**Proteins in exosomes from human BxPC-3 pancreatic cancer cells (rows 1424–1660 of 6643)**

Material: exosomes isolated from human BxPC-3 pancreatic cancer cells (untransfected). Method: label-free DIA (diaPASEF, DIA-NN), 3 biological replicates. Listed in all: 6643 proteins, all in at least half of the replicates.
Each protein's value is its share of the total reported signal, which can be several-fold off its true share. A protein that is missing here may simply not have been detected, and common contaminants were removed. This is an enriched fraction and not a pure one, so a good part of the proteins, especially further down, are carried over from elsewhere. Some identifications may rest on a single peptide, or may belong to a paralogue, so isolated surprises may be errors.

| Rank | Gene | Name | Share (%) |
| --- | --- | --- | --- |
| 1424 | ACACA | Acetyl-CoA carboxylase 1 | 0.012 |
| 1425 | ARHGAP17 | Rho GTPase-activating protein 17 | 0.012 |
| 1426 | XRN2 | 5'-3' exoribonuclease 2 | 0.012 |
| 1427 | SPARC | SPARC | 0.012 |
| 1428 | RAB32 | Ras-related protein Rab-32 | 0.012 |
| 1429 | CAPN2 | Calpain-2 catalytic subunit | 0.012 |
| 1430 | PDHA1 | Pyruvate dehydrogenase E1 component subunit alpha, somatic form, mitochondrial | 0.012 |
| 1431 | FBP1 | Fructose-1,6-bisphosphatase 1 | 0.011 |
| 1432 | VAMP3 | Vesicle-associated membrane protein 3 | 0.011 |
| 1433 | TRIM25 | E3 ubiquitin/ISG15 ligase TRIM25 | 0.011 |
| 1434 | CBR1 | Carbonyl reductase [NADPH] 1 | 0.011 |
| 1435 | MMP9 | Matrix metalloproteinase-9 | 0.011 |
| 1436 | OTUB1 | Ubiquitin thioesterase OTUB1 | 0.011 |
| 1437 | HARS1 | Histidine--tRNA ligase, cytoplasmic | 0.011 |
| 1438 | HINT1 | Adenosine 5'-monophosphoramidase HINT1 | 0.011 |
| 1439 | EIF4A2 | Eukaryotic initiation factor 4A-II | 0.011 |
| 1440 | SLC39A10 | Zinc transporter ZIP10 | 0.011 |
| 1441 | EXOC3 | Exocyst complex component 3 | 0.011 |
| 1442 | NIBAN2 | Protein Niban 2 | 0.011 |
| 1443 | DRG2 | Developmentally-regulated GTP-binding protein 2 | 0.011 |
| 1444 | GGH | Gamma-glutamyl hydrolase | 0.011 |
| 1445 | PTK2B | Protein-tyrosine kinase 2-beta | 0.011 |
| 1446 | ZZEF1 | Zinc finger ZZ-type and EF-hand domain-containing protein 1 | 0.011 |
| 1447 | EXOSC4 | Exosome complex component RRP41 | 0.011 |
| 1448 | HGS | Hepatocyte growth factor-regulated tyrosine kinase substrate | 0.011 |
| 1449 | UBE2D3 | Ubiquitin-conjugating enzyme E2 D3 | 0.011 |
| 1450 | EBI3 | Interleukin-27 subunit beta | 0.011 |
| 1451 | PPID | Peptidyl-prolyl cis-trans isomerase D | 0.011 |
| 1452 | DDI2 | Protein DDI1 homolog 2 | 0.011 |
| 1453 | NAGA | Alpha-N-acetylgalactosaminidase | 0.011 |
| 1454 | COPS2 | COP9 signalosome complex subunit 2 | 0.011 |
| 1455 | EML2 | Echinoderm microtubule-associated protein-like 2 | 0.011 |
| 1456 | TIAL1 | Nucleolysin TIAR | 0.011 |
| 1457 | WDR91 | WD repeat-containing protein 91 | 0.011 |
| 1458 | LSM2 | U6 snRNA-associated Sm-like protein LSm2 | 0.011 |
| 1459 | GTF2F2 | General transcription factor IIF subunit 2 | 0.011 |
| 1460 | COPS3 | COP9 signalosome complex subunit 3 | 0.011 |
| 1461 | RAB3D | Ras-related protein Rab-3D | 0.011 |
| 1462 | ATP6V1H | V-type proton ATPase subunit H | 0.011 |
| 1463 | DIAPH1 | Protein diaphanous homolog 1 | 0.011 |
| 1464 | TGFB1 | Transforming growth factor beta-1 proprotein | 0.011 |
| 1465 | CAPN1 | Calpain-1 catalytic subunit | 0.011 |
| 1466 | AGT | Angiotensinogen | 0.011 |
| 1467 | DCTN1 | Dynactin subunit 1 | 0.011 |
| 1468 | DOCK10 | Dedicator of cytokinesis protein 10 | 0.011 |
| 1469 | EDC4 | Enhancer of mRNA-decapping protein 4 | 0.011 |
| 1470 | MGAT1 | Alpha-1,3-mannosyl-glycoprotein 2-beta-N-acetylglucosaminyltransferase | 0.011 |
| 1471 | HIP1R | Huntingtin-interacting protein 1-related protein | 0.011 |
| 1472 | MGAM | Maltase-glucoamylase | 0.011 |
| 1473 | SLC2A9 | Solute carrier family 2, facilitated glucose transporter member 9 | 0.011 |
| 1474 | PRKCB | Protein kinase C beta type | 0.011 |
| 1475 | PHB2 | Prohibitin-2 | 0.011 |
| 1476 | EPB41 | Protein 4.1 | 0.011 |
| 1477 | SMARCD2 | SWI/SNF-related matrix-associated actin-dependent regulator of chromatin subfamily D member 2 | 0.011 |
| 1478 | SWAP70 | Switch-associated protein 70 | 0.011 |
| 1479 | ATP6V1G1 | V-type proton ATPase subunit G 1 | 0.011 |
| 1480 | SPCS2 | Signal peptidase complex subunit 2 | 0.011 |
| 1481 | CCDC127 | Coiled-coil domain-containing protein 127 | 0.011 |
| 1482 | KIF4A | Chromosome-associated kinesin KIF4A | 0.011 |
| 1483 | RHEB | GTP-binding protein Rheb | 0.011 |
| 1484 | TMT1B | Thiol S-methyltransferase TMT1B | 0.011 |
| 1485 | ACOX1 | Peroxisomal acyl-coenzyme A oxidase 1 | 0.011 |
| 1486 | GRHPR | Glyoxylate reductase/hydroxypyruvate reductase | 0.011 |
| 1487 | BCAT2 | Branched-chain-amino-acid aminotransferase, mitochondrial | 0.011 |
| 1488 | CBX3 | Chromobox protein homolog 3 | 0.011 |
| 1489 | RACGAP1 | Rac GTPase-activating protein 1 | 0.011 |
| 1490 | PAK3 | Serine/threonine-protein kinase PAK 3 | 0.011 |
| 1491 | CELF1 | CUGBP Elav-like family member 1 | 0.011 |
| 1492 | GOLPH3 | Golgi phosphoprotein 3 | 0.011 |
| 1493 | PYGB | Glycogen phosphorylase, brain form | 0.011 |
| 1494 | PI4KA | Phosphatidylinositol 4-kinase alpha | 0.011 |
| 1495 | PROS1 | Vitamin K-dependent protein S | 0.011 |
| 1496 | POLR1C | DNA-directed RNA polymerases I and III subunit RPAC1 | 0.011 |
| 1497 | WDR43 | WD repeat-containing protein 43 | 0.011 |
| 1498 | AKR1C2 | Aldo-keto reductase family 1 member C2 | 0.011 |
| 1499 | RNF128 | E3 ubiquitin-protein ligase RNF128 | 0.011 |
| 1500 | HNRNPA0 | Heterogeneous nuclear ribonucleoprotein A0 | 0.011 |
| 1501 | DLAT | Dihydrolipoyllysine-residue acetyltransferase component of pyruvate dehydrogenase complex, mitochondrial | 0.011 |
| 1502 | UQCRB | Cytochrome b-c1 complex subunit 7 | 0.011 |
| 1503 | DDAH2 | Putative hydrolase DDAH2 | 0.011 |
| 1504 | NHERF1 | Na(+)/H(+) exchange regulatory cofactor NHE-RF1 | 0.011 |
| 1505 | NDUFAB1 | Acyl carrier protein, mitochondrial | 0.011 |
| 1506 | PLP2 | Proteolipid protein 2 | 0.011 |
| 1507 | TXNL1 | Thioredoxin-like protein 1 | 0.011 |
| 1508 | FAM3C | Protein FAM3C | 0.011 |
| 1509 | NOB1 | RNA-binding protein NOB1 | 0.011 |
| 1510 | IKBKB | Inhibitor of nuclear factor kappa-B kinase subunit beta | 0.011 |
| 1511 | ITGA7 | Integrin alpha-7 | 0.011 |
| 1512 | IPO4 | Importin-4 | 0.011 |
| 1513 | CHD1 | Chromodomain-helicase-DNA-binding protein 1 | 0.011 |
| 1514 | TRAPPC3 | Trafficking protein particle complex subunit 3 | 0.011 |
| 1515 | ADAM17 | Disintegrin and metalloproteinase domain-containing protein 17 | 0.011 |
| 1516 | SF3B6 | Splicing factor 3B subunit 6 | 0.011 |
| 1517 | TNFAIP3 | Tumor necrosis factor alpha-induced protein 3 | 0.011 |
| 1518 | XPOT | Exportin-T | 0.011 |
| 1519 | AKR1A1 | Aldo-keto reductase family 1 member A1 | 0.01 |
| 1520 | TLR2 | Toll-like receptor 2 | 0.01 |
| 1521 | NUTF2 | Nuclear transport factor 2 | 0.01 |
| 1522 | PREX1 | Phosphatidylinositol 3,4,5-trisphosphate-dependent Rac exchanger 1 protein | 0.01 |
| 1523 | XAB2 | Pre-mRNA-splicing factor SYF1 | 0.01 |
| 1524 | KIF2A | Kinesin-like protein KIF2A | 0.01 |
| 1525 | EIF6 | Eukaryotic translation initiation factor 6 | 0.01 |
| 1526 | PRPF3 | U4/U6 small nuclear ribonucleoprotein Prp3 | 0.01 |
| 1527 | CALU | Calumenin | 0.01 |
| 1528 | ALDH16A1 | Aldehyde dehydrogenase family 16 member A1 | 0.01 |
| 1529 | MASP1 | Mannan-binding lectin serine protease 1 | 0.01 |
| 1530 | TMOD3 | Tropomodulin-3 | 0.01 |
| 1531 | ELMO1 | Engulfment and cell motility protein 1 | 0.01 |
| 1532 | REPS1 | RalBP1-associated Eps domain-containing protein 1 | 0.01 |
| 1533 | NAGK | N-acetyl-D-glucosamine kinase | 0.01 |
| 1534 | SMARCA1 | SWI/SNF-related matrix-associated actin-dependent regulator of chromatin subfamily A member 1 | 0.01 |
| 1535 | C1QBP | Complement component 1 Q subcomponent-binding protein, mitochondrial | 0.01 |
| 1536 | SOD1 | Superoxide dismutase [Cu-Zn] | 0.01 |
| 1537 | WBP2 | WW domain-binding protein 2 | 0.01 |
| 1538 | PCYOX1L | Prenylcysteine oxidase 1-like | 0.01 |
| 1539 | IMPDH1 | Inosine-5'-monophosphate dehydrogenase 1 | 0.01 |
| 1540 | PLCG2 | 1-phosphatidylinositol 4,5-bisphosphate phosphodiesterase gamma-2 | 0.01 |
| 1541 | KLHDC4 | Kelch domain-containing protein 4 | 0.01 |
| 1542 | DPM1 | Dolichol-phosphate mannosyltransferase subunit 1 | 0.01 |
| 1543 | DDX18 | ATP-dependent RNA helicase DDX18 | 0.01 |
| 1544 | EIF2B4 | Translation initiation factor eIF2B subunit delta | 0.01 |
| 1545 | CTSZ | Cathepsin Z | 0.01 |
| 1546 | SLC30A1 | Proton-coupled zinc antiporter SLC30A1 | 0.01 |
| 1547 | FKBP5 | Peptidyl-prolyl cis-trans isomerase FKBP5 | 0.01 |
| 1548 | PDXK | Pyridoxal kinase | 0.01 |
| 1549 | PYCR3 | Pyrroline-5-carboxylate reductase 3 | 0.01 |
| 1550 | POLR2A | DNA-directed RNA polymerase II subunit RPB1 | 0.01 |
| 1551 | SERPINB6 | Serpin B6 | 0.01 |
| 1552 | CD99 | CD99 antigen | 0.01 |
| 1553 | DLD | Dihydrolipoyl dehydrogenase, mitochondrial | 0.01 |
| 1554 | SFXN1 | Sideroflexin-1 | 0.01 |
| 1555 | USP9X | Ubiquitin carboxyl-terminal hydrolase 9X | 0.01 |
| 1556 | C11orf54 | Ester hydrolase C11orf54 | 0.01 |
| 1557 | SEC63 | Translocation protein SEC63 homolog | 0.01 |
| 1558 | PES1 | Pescadillo homolog | 0.01 |
| 1559 | LPXN | Leupaxin | 0.01 |
| 1560 | GLRX3 | Glutaredoxin-3 | 0.01 |
| 1561 | WDR70 | WD repeat-containing protein 70 | 0.01 |
| 1562 | NOMO1 | BOS complex subunit NOMO1 | 0.01 |
| 1563 | EXOC4 | Exocyst complex component 4 | 0.01 |
| 1564 | RAB6B | Ras-related protein Rab-6B | 0.01 |
| 1565 | PLIN2 | Perilipin-2 | 0.01 |
| 1566 | NSDHL | Sterol-4-alpha-carboxylate 3-dehydrogenase, decarboxylating | 0.01 |
| 1567 | PPCS | Phosphopantothenate--cysteine ligase | 0.01 |
| 1568 | CIT | Citron Rho-interacting kinase | 0.01 |
| 1569 | ARRB2 | Beta-arrestin-2 | 0.01 |
| 1570 | CTSH | Pro-cathepsin H | 0.01 |
| 1571 | SLC25A6 | ADP/ATP translocase 3 | 0.01 |
| 1572 | CD40 | Tumor necrosis factor receptor superfamily member 5 | 0.01 |
| 1573 | TTLL12 | Tubulin--tyrosine ligase-like protein 12 | 0.01 |
| 1574 | FMNL2 | Formin-like protein 2 | 0.01 |
| 1575 | NAPRT | Nicotinate phosphoribosyltransferase | 0.01 |
| 1576 | MOB4 | MOB-like protein phocein | 0.01 |
| 1577 | MNDA | Myeloid cell nuclear differentiation antigen | 0.01 |
| 1578 | PMPCB | Mitochondrial-processing peptidase subunit beta | 0.01 |
| 1579 | IL1B | Interleukin-1 beta | 0.0099 |
| 1580 | LCN2 | Neutrophil gelatinase-associated lipocalin | 0.0099 |
| 1581 | SCCPDH | Saccharopine dehydrogenase-like oxidoreductase | 0.0099 |
| 1582 | CAPRIN1 | Caprin-1 | 0.0099 |
| 1583 | ARAF | Serine/threonine-protein kinase A-Raf | 0.0099 |
| 1584 | SLC5A3 | Sodium/myo-inositol cotransporter | 0.0099 |
| 1585 | ITCH | E3 ubiquitin-protein ligase Itchy homolog | 0.0099 |
| 1586 | PRPF38B | Pre-mRNA-splicing factor 38B | 0.0099 |
| 1587 | EPS15 | Epidermal growth factor receptor substrate 15 | 0.0099 |
| 1588 | SEC23B | Protein transport protein Sec23B | 0.0099 |
| 1589 | RPS4Y1 | Small ribosomal subunit protein eS4, Y isoform 1 | 0.0099 |
| 1590 | HMGCS1 | Hydroxymethylglutaryl-CoA synthase, cytoplasmic | 0.0099 |
| 1591 | KLC1 | Kinesin light chain 1 | 0.0099 |
| 1592 | IGFALS | Insulin-like growth factor-binding protein complex acid labile subunit | 0.0099 |
| 1593 | DYNC1I2 | Cytoplasmic dynein 1 intermediate chain 2 | 0.0098 |
| 1594 | SLC38A1 | Sodium-coupled neutral amino acid symporter 1 | 0.0098 |
| 1595 | PRKAB1 | 5'-AMP-activated protein kinase subunit beta-1 | 0.0098 |
| 1596 | TUBG1 | Tubulin gamma-1 chain | 0.0098 |
| 1597 | CD4 | T-cell surface glycoprotein CD4 | 0.0098 |
| 1598 | DCXR | L-xylulose reductase | 0.0098 |
| 1599 | PHIP | PH-interacting protein | 0.0098 |
| 1600 | GTF2F1 | General transcription factor IIF subunit 1 | 0.0098 |
| 1601 | RRP9 | U3 small nucleolar RNA-interacting protein 2 | 0.0098 |
| 1602 | MPP1 | 55 kDa erythrocyte membrane protein | 0.0098 |
| 1603 | SLAMF8 | SLAM family member 8 | 0.0098 |
| 1604 | CD33 | Myeloid cell surface antigen CD33 | 0.0097 |
| 1605 | OGT | UDP-N-acetylglucosamine--peptide N-acetylglucosaminyltransferase 110 kDa subunit | 0.0097 |
| 1606 | MYO5B | Unconventional myosin-Vb | 0.0097 |
| 1607 | SDF2L1 | Stromal cell-derived factor 2-like protein 1 | 0.0097 |
| 1608 | RHOC | Rho-related GTP-binding protein RhoC | 0.0097 |
| 1609 | USP7 | Ubiquitin carboxyl-terminal hydrolase 7 | 0.0097 |
| 1610 | CRABP1 | Cellular retinoic acid-binding protein 1 | 0.0097 |
| 1611 | PRPSAP2 | Phosphoribosyl pyrophosphate synthase-associated protein 2 | 0.0097 |
| 1612 | UNC119 | Protein unc-119 homolog A | 0.0097 |
| 1613 | CRIP1 | Cysteine-rich protein 1 | 0.0097 |
| 1614 | TRAPPC8 | Trafficking protein particle complex subunit 8 | 0.0097 |
| 1615 | EIF3G | Eukaryotic translation initiation factor 3 subunit G | 0.0097 |
| 1616 | PRP4K | Serine/threonine-protein kinase PRP4 homolog | 0.0097 |
| 1617 | SMARCC2 | SWI/SNF complex subunit SMARCC2 | 0.0097 |
| 1618 | YTHDF2 | YTH domain-containing family protein 2 | 0.0097 |
| 1619 | EFR3A | Protein EFR3 homolog A | 0.0097 |
| 1620 | BLVRB | Flavin reductase (NADPH) | 0.0096 |
| 1621 | KPNA2 | Importin subunit alpha-1 | 0.0096 |
| 1622 | CPN1 | Carboxypeptidase N catalytic chain | 0.0096 |
| 1623 | CDC27 | Cell division cycle protein 27 homolog | 0.0096 |
| 1624 | COL4A3 | Collagen alpha-3(IV) chain | 0.0096 |
| 1625 | NUDCD2 | NudC domain-containing protein 2 | 0.0096 |
| 1626 | SLC39A14 | Metal cation symporter ZIP14 | 0.0096 |
| 1627 | SUPT4H1 | Transcription elongation factor SPT4 | 0.0096 |
| 1628 | RALBP1 | RalA-binding protein 1 | 0.0096 |
| 1629 | FZR1 | Fizzy-related protein homolog | 0.0096 |
| 1630 | TIMP2 | Metalloproteinase inhibitor 2 | 0.0096 |
| 1631 | TMED5 | Transmembrane emp24 domain-containing protein 5 | 0.0095 |
| 1632 | SMARCA4 | SWI/SNF-related matrix-associated actin-dependent regulator of chromatin subfamily A member 4 | 0.0095 |
| 1633 | WDFY2 | WD repeat and FYVE domain-containing protein 2 | 0.0095 |
| 1634 | OXCT1 | Succinyl-CoA:3-ketoacid coenzyme A transferase 1, mitochondrial | 0.0095 |
| 1635 | VNN1 | Pantetheinase | 0.0095 |
| 1636 | SREK1IP1 | Protein SREK1IP1 | 0.0095 |
| 1637 | CTSS | Cathepsin S | 0.0095 |
| 1638 | CBL | E3 ubiquitin-protein ligase CBL | 0.0095 |
| 1639 | CMAS | N-acylneuraminate cytidylyltransferase | 0.0094 |
| 1640 | EIF2B5 | Translation initiation factor eIF2B subunit epsilon | 0.0094 |
| 1641 | SLC15A4 | Solute carrier family 15 member 4 | 0.0094 |
| 1642 | UFL1 | E3 UFM1-protein ligase 1 | 0.0094 |
| 1643 | NDRG2 | Protein NDRG2 | 0.0094 |
| 1644 | GUSB | Beta-glucuronidase | 0.0094 |
| 1645 | PRPF38A | Pre-mRNA-splicing factor 38A | 0.0094 |
| 1646 | NUDT5 | ADP-sugar pyrophosphatase | 0.0094 |
| 1647 | LAMTOR4 | Ragulator complex protein LAMTOR4 | 0.0093 |
| 1648 | RET | Proto-oncogene tyrosine-protein kinase receptor Ret | 0.0093 |
| 1649 | FOXK1 | Forkhead box protein K1 | 0.0093 |
| 1650 | PTTG1IP | Pituitary tumor-transforming gene 1 protein-interacting protein | 0.0093 |
| 1651 | NUP210 | Nuclear pore membrane glycoprotein 210 | 0.0093 |
| 1652 | DCK | Deoxycytidine kinase | 0.0093 |
| 1653 | UBR4 | E3 ubiquitin-protein ligase UBR4 | 0.0093 |
| 1654 | SNRPB2 | U2 small nuclear ribonucleoprotein B'' | 0.0093 |
| 1655 | DRG1 | Developmentally-regulated GTP-binding protein 1 | 0.0093 |
| 1656 | ACSL1 | Long-chain-fatty-acid--CoA ligase 1 | 0.0093 |
| 1657 | PLCB3 | 1-phosphatidylinositol 4,5-bisphosphate phosphodiesterase beta-3 | 0.0093 |
| 1658 | ITSN1 | Intersectin-1 | 0.0093 |
| 1659 | NUP205 | Nuclear pore complex protein Nup205 | 0.0093 |
| 1660 | ATG3 | Ubiquitin-like-conjugating enzyme ATG3 | 0.0093 |